Parp10 (Poly [ADP-ribose] polymerase) in Rattus norvegicus [D3ZZ94]

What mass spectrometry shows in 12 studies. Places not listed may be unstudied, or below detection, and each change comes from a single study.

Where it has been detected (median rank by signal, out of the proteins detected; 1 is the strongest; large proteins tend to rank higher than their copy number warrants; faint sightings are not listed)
liver | #2100 of 4600 (3 studies, 2100 to 3700)
PC12 cells | #2200 of 3900 (1 study)
neurointermediate lobe of pituitary | #3200 of 7400 (2 studies, 2800 to 3500)
cerebral cortex | #2400 of 3900 (1 study)
cultured neuronal cells | #3400 of 6300 (1 study)
heart | #4400 of 6700 (1 study)
INS-1E cells | #6100 of 10000 (1 study)

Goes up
neonatal rat ventricular myocytes in culture | Tbx18 transduction vs GFP transduction | 1.4x (n=5)

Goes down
angiotumoroids of primary rat breast tumor cells co-cultured with adipose-derived microvascular fragments in low-attachment culture vs spheroids of primary rat breast tumor cells grown in low-attachment culture | angiotumoroid (tumor cells plus microvascular fragments) vs tumor cell spheroid | 3.1x (n=4)

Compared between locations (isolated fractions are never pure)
Rattus norvegicus INS-1E cells | cytoplasm vs total lysate | 1.7x higher (n=3)